Stap2 (Signal-transducing adaptor protein 2), Mus musculus [Q8R0L1]

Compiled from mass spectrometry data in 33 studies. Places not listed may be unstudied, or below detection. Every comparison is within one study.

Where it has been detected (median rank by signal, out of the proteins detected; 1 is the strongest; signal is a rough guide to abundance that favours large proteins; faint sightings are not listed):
- Hepa 1-6 cells: no. 500 of 7800 (1 study)
- stomach: no. 2900 of 7100 (1 study)
- intestinal crypts: no. 2200 of 4100 (1 study)
- paw skin: no. 3200 of 6900 (2 studies, 2800 to 3600)
- gastric epithelial cells: no. 2800 of 4400 (1 study)
- colon epithelial cells: no. 4100 of 7700 (1 study)
- lung: no. 4100 of 7000 (1 study)
- liver: no. 4000 of 6500 (17 studies, middle half 3300 to 4500)
- large intestine: no. 4400 of 7300 (1 study)
- hepatocytes: no. 4500 of 7700 (2 studies, 4300 to 4800)
- hepatoma cells: no. 4900 of 8600 (1 study)
- pancreas: no. 4800 of 7400 (2 studies, 4700 to 4800)
- glomeruli: no. 5900 of 9700 (1 study)
- colon: no. 6100 of 8800 (1 study)

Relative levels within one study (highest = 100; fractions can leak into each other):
- liver 100, kidney 31, brain 29
- paw skin 100

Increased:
- C. rodentium-attached vs non-attached cells, wild-type infection at 6 dpi, in EpCAM+ colonic epithelial cells sorted from distal colon of C57BL/6 mice: 1.4x (n=3)
- hepatocyte Tsc1 knockout with RagA GTP vs wild type, in livers of adult female mice after 24 h fasting: 1.4x (n=4)
- hepatocyte-specific Atg7 knockout vs control, in cytoplasmic fraction of livers from 3-month-old C57BL/6 mice: 3x
- C26 tumour-bearing cachexia vs PBS control, both vehicle-treated, in liver of adult male CD2F1 mice: 1.7x (n=4)
- imiquimod with vehicle gel vs vehicle gel only, in back skin of adult mice: 1.5x (n=6)

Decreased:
- CRM12 C. rodentium-attached cells (6 dpi) vs uninfected, in EpCAM+ colonic epithelial cells sorted from distal colon of C57BL/6 mice: 1.4x (n=3)
- liver-specific Lonp1 knockout vs wild type, in liver of mice: 1.5x (n=3)

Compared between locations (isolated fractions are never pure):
- liver vs brain, in Mus musculus: 3.4x higher (n=2)